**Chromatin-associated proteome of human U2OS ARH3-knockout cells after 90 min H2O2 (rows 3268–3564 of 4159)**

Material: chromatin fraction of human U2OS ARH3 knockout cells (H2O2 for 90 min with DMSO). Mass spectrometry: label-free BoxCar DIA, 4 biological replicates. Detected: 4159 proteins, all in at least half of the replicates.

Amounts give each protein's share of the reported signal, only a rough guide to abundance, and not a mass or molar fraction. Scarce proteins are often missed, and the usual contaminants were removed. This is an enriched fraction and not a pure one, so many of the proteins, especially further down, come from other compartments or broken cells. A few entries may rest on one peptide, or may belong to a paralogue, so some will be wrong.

3268. L3MBTL4 Lethal(3)malignant brain tumor-like protein 4  8.5 ppm, usual location: nucleus
3269. ZFHX4 Zinc finger homeobox protein 4  8.5 ppm, usual location: nucleus
3270. OGFR Opioid growth factor receptor  8.5 ppm, usual location: cytoplasm and nucleus
3271. PIK3C2A Phosphatidylinositol 4-phosphate 3-kinase C2 domain-containing subunit alpha  8.5 ppm, usual location: cell membrane and cytoplasmic vesicle
3272. GNG10/DNAJC25 Guanine nucleotide-binding protein G(I)/G(S)/G(O) subunit gamma-10  8.4 ppm, usual location: cell membrane
3273. PPP2R2C Serine/threonine-protein phosphatase 2A 55 kDa regulatory subunit B gamma isoform  8.4 ppm
3274. LARS2 Leucine--tRNA ligase, mitochondrial  8.4 ppm, usual location: mitochondrion
3275. TLE3 Transducin-like enhancer protein 3  8.4 ppm, usual location: nucleus
3276. OSBPL9 Oxysterol-binding protein-related protein 9  8.4 ppm, usual location: late endosome membrane and Golgi
3277. CAAP1 Caspase activity and apoptosis inhibitor 1  8.4 ppm
3278. SRGAP2 SLIT-ROBO Rho GTPase-activating protein 2  8.4 ppm, usual location: cell membrane and cell projection
3279. ATP5F1E/ATP5F1EP2 ATP synthase F(1) complex subunit epsilon, mitochondrial  8.3 ppm, usual location: mitochondrion
3280. CREBBP CREB-binding protein  8.3 ppm, usual location: cytoplasm and nucleus
3281. PDE4DIP Myomegalin  8.3 ppm, seen in 3 of 4, usual location: Golgi and cytoplasm
3282. PIN1 Peptidyl-prolyl cis-trans isomerase NIMA-interacting 1  8.3 ppm, seen in 3 of 4, usual location: nucleus and cytoplasm
3283. CHEK1 Serine/threonine-protein kinase Chk1  8.3 ppm, usual location: nucleus and chromosome
3284. NAA50 N-alpha-acetyltransferase 50  8.3 ppm, usual location: cytoplasm and nucleus
3285. BMAL1 Basic helix-loop-helix ARNT-like protein 1  8.3 ppm, usual location: nucleus and cytoplasm
3286. SRSF8 Serine/arginine-rich splicing factor 8  8.3 ppm, usual location: nucleus
3287. AFAP1 Actin filament-associated protein 1  8.3 ppm, usual location: cytoplasm and cytoskeleton
3288. DDRGK1 DDRGK domain-containing protein 1  8.3 ppm, usual location: endoplasmic reticulum
3289. TBL2 Transducin beta-like protein 2  8.3 ppm
3290. PIP4K2B Phosphatidylinositol 5-phosphate 4-kinase type-2 beta  8.3 ppm, usual location: endoplasmic reticulum and cell membrane
3291. LIN9 Protein lin-9 homolog  8.3 ppm, usual location: nucleus and nucleoplasm
3292. QSOX2 Sulfhydryl oxidase 2  8.2 ppm, seen in 3 of 4, usual location: membrane and secreted
3293. HEG1 Protein HEG homolog 1  8.2 ppm, usual location: cell membrane and cell junction
3294. PELO Protein pelota homolog  8.2 ppm, usual location: cytoplasm
3295. ABRAXAS1 BRCA1-A complex subunit Abraxas 1  8.2 ppm, usual location: nucleus
3296. NFIX Nuclear factor 1 X-type  8.2 ppm, usual location: nucleus
3297. LIN54 Protein lin-54 homolog  8.2 ppm, usual location: nucleus
3298. ZMYM1 Zinc finger MYM-type protein 1  8.2 ppm, usual location: nucleus
3299. SGO2 Shugoshin 2  8.2 ppm, usual location: nucleus and chromosome
3300. SBF1 Myotubularin-related protein 5  8.2 ppm, usual location: cytoplasm and perinuclear region
3301. PDCD2 Programmed cell death protein 2  8.1 ppm, usual location: nucleus
3302. EPB41L5 Band 4.1-like protein 5  8.1 ppm, usual location: cytoplasm and cell junction
3303. CHMP6 Charged multivesicular body protein 6  8.1 ppm, usual location: endomembrane system and endosome membrane
3304. AHSA1 Activator of 90 kDa heat shock protein ATPase homolog 1  8.1 ppm, usual location: cytoplasm and cytosol
3305. POGLUT3 Protein O-glucosyltransferase 3  8.1 ppm, usual location: endoplasmic reticulum
3306. FAM136A Protein FAM136A  8.1 ppm
3307. RAB1B Ras-related protein Rab-1B  8.1 ppm, usual location: cytoplasm and membrane
3308. MEMO1 Protein MEMO1  8.1 ppm
3309. ARHGAP5 Rho GTPase-activating protein 5  8.1 ppm, usual location: cytoplasm and cell membrane
3310. SNX6 Sorting nexin-6  8.1 ppm, usual location: early endosome and early endosome membrane
3311. AKR1E2 1,5-anhydro-D-fructose reductase  8.1 ppm, usual location: cytoplasm
3312. BRK1 Protein BRICK1  8.1 ppm, usual location: cytoplasm and cytoskeleton
3313. FAF1 FAS-associated factor 1  8 ppm, usual location: nucleus
3314. SDE2 Splicing regulator SDE2  8 ppm, usual location: nucleus and cytoplasm
3315. ARHGAP12 Rho GTPase-activating protein 12  8 ppm
3316. ATP6V1H V-type proton ATPase subunit H  7.9 ppm, usual location: cytoplasmic vesicle and clathrin-coated vesicle membrane
3317. HMGB2 High mobility group protein B2  7.9 ppm, usual location: nucleus and chromosome
3318. COPS5 COP9 signalosome complex subunit 5  7.9 ppm, usual location: cytoplasm and cytosol
3319. PCIF1 mRNA (2'-O-methyladenosine-N(6)-)-methyltransferase  7.9 ppm, usual location: nucleus
3320. NAA25 N-alpha-acetyltransferase 25, NatB auxiliary subunit  7.9 ppm, usual location: cytoplasm
3321. PFKP ATP-dependent 6-phosphofructokinase, platelet type  7.9 ppm, usual location: cytoplasm
3322. TUBGCP4 Gamma-tubulin complex component 4  7.9 ppm, seen in 3 of 4, usual location: cytoplasm and cytoskeleton
3323. DCAF1 DDB1- and CUL4-associated factor 1  7.9 ppm, usual location: cytoplasm and nucleus
3324. POGLUT1 Protein O-glucosyltransferase 1  7.8 ppm, usual location: endoplasmic reticulum
3325. PKP4 Plakophilin-4  7.8 ppm, usual location: cell junction and desmosome
3326. PYCR3 Pyrroline-5-carboxylate reductase 3  7.8 ppm, usual location: cytoplasm
3327. S100A11 Protein S100-A11  7.8 ppm, seen in 3 of 4, usual location: cytoplasm and nucleus
3328. CCNA2 Cyclin-A2  7.8 ppm, usual location: nucleus and cytoplasm
3329. ASXL2 Putative Polycomb group protein ASXL2  7.8 ppm, usual location: nucleus
3330. ZSCAN21 Zinc finger and SCAN domain-containing protein 21  7.8 ppm, usual location: nucleus
3331. P3H2 Prolyl 3-hydroxylase 2  7.8 ppm, usual location: endoplasmic reticulum and sarcoplasmic reticulum
3332. BIN1 Myc box-dependent-interacting protein 1  7.8 ppm, usual location: nucleus and cytoplasm
3333. STON1 Stonin-1  7.8 ppm, usual location: cytoplasm and membrane
3334. LSM5 U6 snRNA-associated Sm-like protein LSm5  7.8 ppm, seen in 2 of 4, usual location: nucleus
3335. DIP2B Disco-interacting protein 2 homolog B  7.7 ppm, usual location: cell projection and dendrite
3336. NOMO2 BOS complex subunit NOMO2  7.7 ppm, seen in 3 of 4, usual location: endoplasmic reticulum
3337. BACH1 Transcription regulator protein BACH1  7.7 ppm, usual location: nucleus
3338. RHOT1 Mitochondrial Rho GTPase 1  7.7 ppm, seen in 3 of 4, usual location: mitochondrion
3339. EMC9 ER membrane protein complex subunit 9  7.7 ppm, seen in 3 of 4, usual location: endoplasmic reticulum
3340. ELMO2 Engulfment and cell motility protein 2  7.7 ppm, usual location: cytoplasm and cytosol
3341. FNDC3A Fibronectin type-III domain-containing protein 3A  7.7 ppm, usual location: Golgi
3342. ISCA2 Iron-sulfur cluster assembly 2 homolog, mitochondrial  7.7 ppm, usual location: mitochondrion
3343. MORF4L2 Mortality factor 4-like protein 2  7.7 ppm, usual location: nucleus
3344. AMOT Angiomotin  7.7 ppm, usual location: cell junction and tight junction
3345. SDF4 45 kDa calcium-binding protein  7.7 ppm, usual location: Golgi and cytoplasm
3346. ASXL1 Polycomb group protein ASXL1  7.7 ppm, usual location: nucleus
3347. PLCB1 1-phosphatidylinositol 4,5-bisphosphate phosphodiesterase beta-1  7.7 ppm, seen in 3 of 4, usual location: nucleus and cytoplasm
3348. PRIM1 DNA primase small subunit  7.7 ppm
3349. TFCP2/UBP1 Alpha-globin transcription factor CP2  7.6 ppm, usual location: nucleus
3350. GFUS GDP-L-fucose synthase  7.6 ppm
3351. HOXB9 Homeobox protein Hox-B9  7.6 ppm, usual location: nucleus
3352. SSH1 Protein phosphatase Slingshot homolog 1  7.6 ppm, usual location: cytoplasm and cytoskeleton
3353. BCL11B B-cell lymphoma/leukemia 11B  7.6 ppm, usual location: nucleus
3354. DMAC2 Distal membrane-arm assembly complex protein 2  7.6 ppm, usual location: mitochondrion
3355. DCUN1D5 DCN1-like protein 5  7.6 ppm, usual location: nucleus and cytoplasm
3356. MTERF4 Transcription termination factor 4, mitochondrial  7.6 ppm, usual location: mitochondrion
3357. ATP2B4 Plasma membrane calcium-transporting ATPase 4  7.6 ppm, usual location: cell membrane and cell projection
3358. LIN37 Protein lin-37 homolog  7.5 ppm
3359. PXDN Peroxidasin homolog  7.5 ppm, seen in 3 of 4, usual location: secreted and extracellular space
3360. ITGA3 Integrin alpha-3  7.5 ppm, usual location: cell membrane and cell projection
3361. PMS2 Mismatch repair endonuclease PMS2  7.5 ppm, usual location: nucleus
3362. TBC1D24 TBC1 domain family member 24  7.5 ppm, usual location: cell membrane and cytoplasm
3363. GTF2B Transcription initiation factor IIB  7.5 ppm, usual location: nucleus and chromosome
3364. NSDHL Sterol-4-alpha-carboxylate 3-dehydrogenase, decarboxylating  7.5 ppm, usual location: endoplasmic reticulum and lipid droplet
3365. SNX1 Sorting nexin-1  7.5 ppm, usual location: endosome membrane and Golgi
3366. TFDP1 Transcription factor Dp-1  7.5 ppm, usual location: nucleus and cytoplasm
3367. DAGLB Diacylglycerol lipase-beta  7.5 ppm, seen in 3 of 4, usual location: cell membrane
3368. TMX2 Thioredoxin-related transmembrane protein 2  7.4 ppm, usual location: endoplasmic reticulum and mitochondrion
3369. KLF5 Krueppel-like factor 5  7.4 ppm, usual location: nucleus
3370. TBC1D10B TBC1 domain family member 10B  7.4 ppm, usual location: cytoplasm and cell membrane
3371. EBF3/EBF2/EBF1 Transcription factor COE3  7.4 ppm, usual location: nucleus
3372. MEX3C RNA-binding E3 ubiquitin-protein ligase MEX3C  7.4 ppm, usual location: cytoplasm and nucleus
3373. ITPKA Inositol-trisphosphate 3-kinase A  7.4 ppm, usual location: cytoplasm and cytoskeleton
3374. HMGN2 Non-histone chromosomal protein HMG-17  7.4 ppm, usual location: nucleus and cytoplasm
3375. CD99 CD99 antigen  7.3 ppm, usual location: membrane
3376. NPIPB11 Nuclear pore complex-interacting protein family member B11  7.3 ppm, usual location: membrane
3377. RAP1A Ras-related protein Rap-1A  7.3 ppm, usual location: cell membrane and cytoplasm
3378. HOMER3 Homer protein homolog 3  7.3 ppm, usual location: cytoplasm and postsynaptic density
3379. TEFM Transcription elongation factor, mitochondrial  7.3 ppm, usual location: mitochondrion
3380. PPP5C Serine/threonine-protein phosphatase 5  7.3 ppm, usual location: nucleus and cytoplasm
3381. CCNY Cyclin-Y  7.3 ppm, usual location: cell membrane and nucleus
3382. PLPP2 Phospholipid phosphatase 2  7.3 ppm, usual location: membrane and cell membrane
3383. MTERF3 Transcription termination factor 3, mitochondrial  7.3 ppm, usual location: mitochondrion
3384. STAT3 Signal transducer and activator of transcription 3  7.3 ppm, usual location: cytoplasm and nucleus
3385. MED11 Mediator of RNA polymerase II transcription subunit 11  7.3 ppm, usual location: nucleus
3386. ZNF658B/ZNF658 Zinc finger protein 658B  7.3 ppm, usual location: nucleus
3387. FKBP8 Peptidyl-prolyl cis-trans isomerase FKBP8  7.3 ppm, usual location: mitochondrion
3388. DHX34 Probable ATP-dependent RNA helicase DHX34  7.3 ppm
3389. TOM1 Target of Myb1 membrane trafficking protein  7.3 ppm, usual location: cytoplasm and endosome membrane
3390. CTSD Cathepsin D  7.2 ppm, seen in 3 of 4, usual location: lysosome and melanosome
3391. PRKAA1 5'-AMP-activated protein kinase catalytic subunit alpha-1  7.2 ppm, usual location: cytoplasm and nucleus
3392. PSME4 Proteasome activator complex subunit 4  7.2 ppm, seen in 3 of 4, usual location: cytoplasm and cytosol
3393. ESS2 Splicing factor ESS-2 homolog  7.2 ppm, usual location: nucleus
3394. PIAS4 E3 SUMO-protein ligase PIAS4  7.2 ppm, usual location: nucleus and pml body
3395. REV3L DNA polymerase zeta catalytic subunit  7.2 ppm, usual location: nucleus
3396. PRNP Major prion protein  7.2 ppm, usual location: cell membrane and Golgi
3397. TMED1 Transmembrane emp24 domain-containing protein 1  7.1 ppm, seen in 3 of 4, usual location: cell membrane and endoplasmic reticulum
3398. ANKFY1 Rabankyrin-5  7.1 ppm, seen in 3 of 4, usual location: cytoplasm and endosome membrane
3399. RIC8A Chaperone Ric-8A  7.1 ppm, usual location: cytoplasm and cell cortex
3400. WRAP53 Telomerase Cajal body protein 1  7.1 ppm, seen in 3 of 4, usual location: nucleus and cajal body
3401. ACSL1 Long-chain-fatty-acid--CoA ligase 1  7.1 ppm, usual location: mitochondrion and peroxisome
3402. DPAGT1 UDP-N-acetylglucosamine--dolichyl-phosphate N-acetylglucosaminephosphotransferase  7.1 ppm, seen in 2 of 4, usual location: endoplasmic reticulum
3403. FAM111B Serine protease FAM111B  7.1 ppm, seen in 2 of 4
3404. GPT2 Alanine aminotransferase 2  7.1 ppm
3405. MARCKSL1 MARCKS-related protein  7.1 ppm, usual location: cytoplasm and cytoskeleton
3406. PDK3 [Pyruvate dehydrogenase (acetyl-transferring)] kinase isozyme 3, mitochondrial  7.1 ppm, usual location: mitochondrion
3407. ZBTB7B Zinc finger and BTB domain-containing protein 7B  7.1 ppm, usual location: nucleus
3408. CAPNS1 Calpain small subunit 1  7.1 ppm, seen in 3 of 4, usual location: cytoplasm and cell membrane
3409. CCM2 Cerebral cavernous malformations 2 protein  7.1 ppm, seen in 3 of 4, usual location: cytoplasm
3410. PTPN23 Tyrosine-protein phosphatase non-receptor type 23  7 ppm, usual location: nucleus and cytoplasm
3411. POLR3C DNA-directed RNA polymerase III subunit RPC3  7 ppm, usual location: nucleus
3412. CCDC22 Coiled-coil domain-containing protein 22  7 ppm, usual location: endosome and cytoplasm
3413. PAIP1 Polyadenylate-binding protein-interacting protein 1  7 ppm, usual location: cytoplasm
3414. GULP1 PTB domain-containing engulfment adapter protein 1  7 ppm, usual location: cytoplasm
3415. SLC25A24 Mitochondrial adenyl nucleotide antiporter SLC25A24  7 ppm, usual location: mitochondrion
3416. GPRIN1 G protein-regulated inducer of neurite outgrowth 1  7 ppm, usual location: cell membrane and cell projection
3417. ZBTB11 Zinc finger and BTB domain-containing protein 11  7 ppm, usual location: nucleus and nucleolus
3418. MSI1 RNA-binding protein Musashi homolog 1  7 ppm, usual location: cytoplasm and nucleus
3419. GXYLT1 Glucoside xylosyltransferase 1  7 ppm, usual location: membrane
3420. APOE Apolipoprotein E  6.9 ppm, seen in 3 of 4, usual location: secreted and extracellular space
3421. PSTPIP2 Proline-serine-threonine phosphatase-interacting protein 2  6.9 ppm, usual location: cytoplasm and membrane
3422. RAB11FIP5 Rab11 family-interacting protein 5  6.9 ppm, usual location: cytoplasm and recycling endosome membrane
3423. UNC13D Protein unc-13 homolog D  6.9 ppm, usual location: cytoplasm and membrane
3424. ERAP1 Endoplasmic reticulum aminopeptidase 1  6.9 ppm, usual location: endoplasmic reticulum
3425. EMC4 ER membrane protein complex subunit 4  6.9 ppm, seen in 2 of 4, usual location: endoplasmic reticulum
3426. CHRAC1 Chromatin accessibility complex protein 1  6.9 ppm, seen in 2 of 4, usual location: nucleus
3427. OR56A1 Olfactory receptor 56A1  6.9 ppm, usual location: cell membrane
3428. SP140L Nuclear body protein SP140-like protein  6.9 ppm
3429. ZCCHC17 Zinc finger CCHC domain-containing protein 17  6.9 ppm, seen in 3 of 4, usual location: nucleus and nucleolus
3430. TXN Thioredoxin  6.9 ppm, usual location: nucleus and cytoplasm
3431. GZF1 GDNF-inducible zinc finger protein 1  6.9 ppm, usual location: cytoplasm and nucleus
3432. SNAP29 Synaptosomal-associated protein 29  6.9 ppm, usual location: cytoplasm and Golgi
3433. UBAP2 Ubiquitin-associated protein 2  6.8 ppm, usual location: nucleus and chromosome
3434. DAAM1 Disheveled-associated activator of morphogenesis 1  6.8 ppm, usual location: cytoplasm and cytoskeleton
3435. TFPT TCF3 fusion partner  6.8 ppm, usual location: nucleus
3436. HSF1 Heat shock factor protein 1  6.8 ppm, usual location: nucleus and cytoplasm
3437. HARS2 Histidine--tRNA ligase, mitochondrial  6.8 ppm, usual location: mitochondrion
3438. ARHGEF2 Rho guanine nucleotide exchange factor 2  6.8 ppm, usual location: cytoplasm and cytoskeleton
3439. MCMBP Mini-chromosome maintenance complex-binding protein  6.8 ppm, usual location: nucleus
3440. INF2 Inverted formin-2  6.8 ppm, usual location: cytoplasm and perinuclear region
3441. FBLIM1 Filamin-binding LIM protein 1  6.8 ppm, seen in 3 of 4, usual location: cell junction and focal adhesion
3442. NAPG Gamma-soluble NSF attachment protein  6.8 ppm, usual location: membrane and Golgi
3443. PDZD8 PDZ domain-containing protein 8  6.8 ppm, usual location: endoplasmic reticulum
3444. PGRMC2 Membrane-associated progesterone receptor component 2  6.7 ppm, seen in 3 of 4, usual location: membrane and nucleus
3445. BAG4 BAG family molecular chaperone regulator 4  6.7 ppm, usual location: cytoplasm
3446. DOCK5 Dedicator of cytokinesis protein 5  6.7 ppm, usual location: cytoplasm and cell membrane
3447. ZRSR2P1/ZRSR2 U2 small nuclear ribonucleoprotein auxiliary factor 35 kDa subunit-related protein 1  6.6 ppm, usual location: nucleus
3448. PVR Poliovirus receptor  6.6 ppm, usual location: cell membrane and secreted
3449. AMZ2 Archaemetzincin-2  6.6 ppm
3450. UFM1 Ubiquitin-fold modifier 1  6.6 ppm, usual location: nucleus and cytoplasm
3451. CRAT Carnitine O-acetyltransferase  6.6 ppm, seen in 3 of 4, usual location: endoplasmic reticulum and peroxisome
3452. NHSL3 NHS-like protein 3  6.6 ppm
3453. MYO19 Unconventional myosin-XIX  6.6 ppm, usual location: mitochondrion and cytoplasm
3454. MAVS Mitochondrial antiviral-signaling protein  6.6 ppm, usual location: mitochondrion and peroxisome
3455. CDK6 Cyclin-dependent kinase 6  6.5 ppm, seen in 3 of 4, usual location: cytoplasm and nucleus
3456. KDM3A Lysine-specific demethylase 3A  6.5 ppm, usual location: cytoplasm and nucleus
3457. SSBP3 Single-stranded DNA-binding protein 3  6.5 ppm, usual location: nucleus
3458. NUP160 Nuclear pore complex protein Nup160  6.5 ppm, usual location: nucleus and nuclear pore complex
3459. FNDC3B Fibronectin type III domain-containing protein 3B  6.5 ppm, usual location: membrane
3460. NR0B1 Nuclear receptor subfamily 0 group B member 1  6.5 ppm, usual location: nucleus and cytoplasm
3461. PPP4R3B Serine/threonine-protein phosphatase 4 regulatory subunit 3B  6.5 ppm, usual location: cytoplasm and cytoskeleton
3462. SLX4IP Protein SLX4IP  6.5 ppm
3463. INO80D INO80 complex subunit D  6.5 ppm, usual location: nucleus
3464. SSR3 Translocon-associated protein subunit gamma  6.4 ppm, usual location: endoplasmic reticulum
3465. TRIP4 Activating signal cointegrator 1  6.4 ppm, usual location: nucleus and cytoplasm
3466. ZNF598 E3 ubiquitin-protein ligase ZNF598  6.4 ppm, usual location: cytoplasm and cytosol
3467. HEBP1 Heme-binding protein 1  6.4 ppm, usual location: cytoplasm
3468. NDE1 Nuclear distribution protein nudE homolog 1  6.4 ppm, usual location: cytoplasm and cytoskeleton
3469. CNOT10 CCR4-NOT transcription complex subunit 10  6.3 ppm, usual location: cytoplasm and nucleus
3470. MIS18A Protein Mis18-alpha  6.3 ppm, usual location: nucleus and chromosome
3471. CASZ1 Zinc finger protein castor homolog 1  6.3 ppm, usual location: nucleus
3472. PRAF2 PRA1 family protein 2  6.3 ppm, usual location: endosome membrane
3473. WNT5A Protein Wnt-5a  6.3 ppm, usual location: secreted and extracellular space
3474. ATL3 Atlastin-3  6.3 ppm, usual location: endoplasmic reticulum
3475. PITPNB Phosphatidylinositol transfer protein beta isoform  6.3 ppm, usual location: Golgi and endoplasmic reticulum
3476. GLI2 Zinc finger protein GLI2  6.3 ppm, usual location: nucleus and cytoplasm
3477. CAVIN3 Caveolae-associated protein 3  6.3 ppm, usual location: cytoplasm and membrane
3478. TALDO1 Transaldolase  6.3 ppm, usual location: nucleus and cytoplasm
3479. CHMP1A Charged multivesicular body protein 1a  6.2 ppm, seen in 3 of 4, usual location: cytoplasm and endosome membrane
3480. GART Trifunctional purine biosynthetic protein adenosine-3  6.2 ppm
3481. CYTH3/CYTH1/CYTH2 Cytohesin-3  6.2 ppm, usual location: cytoplasm and cytosol
3482. FGF2 Fibroblast growth factor 2  6.2 ppm, usual location: secreted and nucleus
3483. DPM3 Dolichol-phosphate mannosyltransferase subunit 3  6.2 ppm, usual location: endoplasmic reticulum
3484. PRORP Mitochondrial ribonuclease P catalytic subunit  6.2 ppm, usual location: mitochondrion
3485. GOLGA4 Golgin subfamily A member 4  6.2 ppm, usual location: cytoplasm and Golgi
3486. QSER1 Glutamine and serine-rich protein 1  6.2 ppm, usual location: chromosome
3487. ADAM17 Disintegrin and metalloproteinase domain-containing protein 17  6.2 ppm, usual location: cell membrane
3488. TRMT1L tRNA (guanine(27)-N(2))-dimethyltransferase  6.1 ppm, usual location: nucleus and nucleolus
3489. ZC3H8 Zinc finger CCCH domain-containing protein 8  6.1 ppm, seen in 3 of 4, usual location: nucleus
3490. AARS1 Alanine--tRNA ligase, cytoplasmic  6.1 ppm, usual location: cytoplasm and nucleus
3491. TCF7 Transcription factor 7  6.1 ppm, usual location: nucleus
3492. CBX7 Chromobox protein homolog 7  6.1 ppm, seen in 3 of 4, usual location: nucleus
3493. UGDH UDP-glucose 6-dehydrogenase  6.1 ppm
3494. EXOG Nuclease EXOG, mitochondrial  6.1 ppm, usual location: mitochondrion
3495. HCCS Holocytochrome c-type synthase  6.1 ppm, seen in 3 of 4, usual location: mitochondrion and membrane
3496. FBXW7 F-box/WD repeat-containing protein 7  6.1 ppm, seen in 3 of 4, usual location: nucleus and nucleoplasm
3497. TMEM205 Transmembrane protein 205  6.1 ppm, seen in 3 of 4, usual location: membrane
3498. RTCA RNA 3'-terminal phosphate cyclase  6 ppm, seen in 3 of 4, usual location: nucleus and nucleoplasm
3499. CHTOP Chromatin target of PRMT1 protein  6 ppm, usual location: nucleus and nucleolus
3500. ARHGAP35 Rho GTPase-activating protein 35  6 ppm, usual location: cytoplasm and cytoskeleton
3501. RPAP3 RNA polymerase II-associated protein 3  6 ppm
3502. THG1L Probable tRNA(His) guanylyltransferase  6 ppm, usual location: cytoplasm and mitochondrion
3503. EIF2B4 Translation initiation factor eIF2B subunit delta  6 ppm, usual location: cytoplasm and cytosol
3504. POM121C/POM121 Nuclear envelope pore membrane protein POM 121C  6 ppm, usual location: nucleus and nuclear pore complex
3505. MRPS14 Small ribosomal subunit protein uS14m  5.9 ppm, seen in 3 of 4, usual location: mitochondrion
3506. NOA1 Nitric oxide-associated protein 1  5.9 ppm, usual location: mitochondrion
3507. UFL1 E3 UFM1-protein ligase 1  5.9 ppm, usual location: endoplasmic reticulum and cytoplasm
3508. TP53BP2 Apoptosis-stimulating of p53 protein 2  5.9 ppm, usual location: cytoplasm and perinuclear region
3509. WASF1 Actin-binding protein WASF1  5.9 ppm, usual location: cytoplasm and cytoskeleton
3510. ZNF263 Zinc finger protein 263  5.9 ppm, seen in 3 of 4, usual location: nucleus
3511. KLHDC4 Kelch domain-containing protein 4  5.9 ppm, seen in 2 of 4
3512. ACAA1 3-ketoacyl-CoA thiolase, peroxisomal  5.8 ppm, usual location: peroxisome
3513. FAM162A Protein FAM162A  5.8 ppm, usual location: mitochondrion
3514. COPS2 COP9 signalosome complex subunit 2  5.8 ppm, usual location: cytoplasm and nucleus
3515. WDR83 WD repeat domain-containing protein 83  5.8 ppm, usual location: cytoplasm and lysosome
3516. ELP1 Elongator complex protein 1  5.8 ppm, usual location: cytoplasm and nucleus
3517. ATXN2 Ataxin-2  5.8 ppm, usual location: cytoplasm
3518. GSTZ1 Maleylacetoacetate isomerase  5.8 ppm, usual location: cytoplasm
3519. DNAJC21 DnaJ homolog subfamily C member 21  5.8 ppm, usual location: cytoplasm and nucleus
3520. ZBTB1 Zinc finger and BTB domain-containing protein 1  5.8 ppm, usual location: nucleus and nucleoplasm
3521. B2M Beta-2-microglobulin  5.8 ppm, usual location: secreted and cell surface
3522. SHCBP1 SHC SH2 domain-binding protein 1  5.8 ppm, usual location: midbody and cytoplasm
3523. IRF2BP1 Interferon regulatory factor 2-binding protein 1  5.7 ppm, usual location: nucleus
3524. MAGEA10 Melanoma-associated antigen 10  5.7 ppm, usual location: nucleus
3525. HASPIN Serine/threonine-protein kinase haspin  5.7 ppm, usual location: nucleus and chromosome
3526. TUFT1 Tuftelin  5.7 ppm, usual location: secreted
3527. MARS1 Methionine--tRNA ligase, cytoplasmic  5.7 ppm, usual location: cytoplasm and cytosol
3528. GOT1 Aspartate aminotransferase, cytoplasmic  5.7 ppm, usual location: cytoplasm
3529. EPB41L4B/EPB41L5 Band 4.1-like protein 4B  5.7 ppm, usual location: cytoplasm and cell junction
3530. ZMAT3 Zinc finger matrin-type protein 3  5.6 ppm, seen in 3 of 4, usual location: nucleus and nucleolus
3531. HUWE1 E3 ubiquitin-protein ligase HUWE1  5.6 ppm, usual location: cytoplasm and nucleus
3532. ZDHHC5 Palmitoyltransferase ZDHHC5  5.6 ppm, usual location: cell membrane and synapse
3533. NUDT5 ADP-sugar pyrophosphatase  5.6 ppm, usual location: nucleus
3534. S100A8 Protein S100-A8  5.6 ppm, seen in 2 of 4, usual location: secreted and cytoplasm
3535. TUBGCP2 Gamma-tubulin complex component 2  5.6 ppm, usual location: cytoplasm and cytoskeleton
3536. DIAPH1 Protein diaphanous homolog 1  5.6 ppm, usual location: cell membrane and cell projection
3537. LRRC7 Leucine-rich repeat-containing protein 7  5.5 ppm, seen in 3 of 4, usual location: cytoplasm and postsynaptic density
3538. CYCS Cytochrome c  5.5 ppm, usual location: mitochondrion
3539. TCAF1 TRPM8 channel-associated factor 1  5.5 ppm, usual location: cell membrane
3540. AGO3/AGO4/AGO1 Protein argonaute-3  5.5 ppm, usual location: cytoplasm and p-body
3541. CHIC2 Cysteine-rich hydrophobic domain-containing protein 2  5.5 ppm, usual location: cell membrane and cytoplasmic vesicle
3542. PAPSS2 Bifunctional 3'-phosphoadenosine 5'-phosphosulfate synthase 2  5.5 ppm
3543. ACP1 Low molecular weight phosphotyrosine protein phosphatase  5.5 ppm, seen in 2 of 4, usual location: cytoplasm
3544. ACSS3 Acyl-CoA synthetase short-chain family member 3, mitochondrial  5.5 ppm, usual location: mitochondrion
3545. EGR1 Early growth response protein 1  5.4 ppm, usual location: nucleus and cytoplasm
3546. NTMT1 N-terminal Xaa-Pro-Lys N-methyltransferase 1  5.4 ppm, usual location: nucleus
3547. RASA3 Ras GTPase-activating protein 3  5.4 ppm, usual location: cell membrane
3548. MAP3K9 Mitogen-activated protein kinase kinase kinase 9  5.4 ppm, seen in 3 of 4
3549. PNKD Probable thioesterase PNKD  5.4 ppm, usual location: cell membrane and mitochondrion
3550. NEK7 Serine/threonine-protein kinase Nek7  5.4 ppm, usual location: nucleus and cytoplasm
3551. SLC25A19 Mitochondrial thiamine pyrophosphate carrier  5.3 ppm, usual location: mitochondrion
3552. ARRB2 Beta-arrestin-2  5.3 ppm, usual location: cytoplasm and nucleus
3553. CDK5RAP3 CDK5 regulatory subunit-associated protein 3  5.3 ppm, usual location: endoplasmic reticulum and cytoplasm
3554. UNC45A Protein unc-45 homolog A  5.3 ppm, usual location: cytoplasm and perinuclear region
3555. C14orf93 Uncharacterized protein C14orf93  5.3 ppm, usual location: secreted
3556. DNAJC11 DnaJ homolog subfamily C member 11  5.3 ppm, seen in 3 of 4, usual location: mitochondrion
3557. ZNHIT6 Box C/D snoRNA protein 1  5.3 ppm, seen in 3 of 4
3558. TRABD TraB domain-containing protein  5.3 ppm, seen in 3 of 4
3559. UACA Uveal autoantigen with coiled-coil domains and ankyrin repeats  5.3 ppm, usual location: nucleus and cytoplasm
3560. ZNF24 Zinc finger protein 24  5.3 ppm, usual location: nucleus
3561. STAMBPL1 AMSH-like protease  5.2 ppm
3562. WDR13 WD repeat-containing protein 13  5.2 ppm, seen in 3 of 4, usual location: nucleus
3563. MRPL32 Large ribosomal subunit protein bL32m  5.2 ppm, usual location: mitochondrion
3564. FOXP4 Forkhead box protein P4  5.2 ppm, usual location: nucleus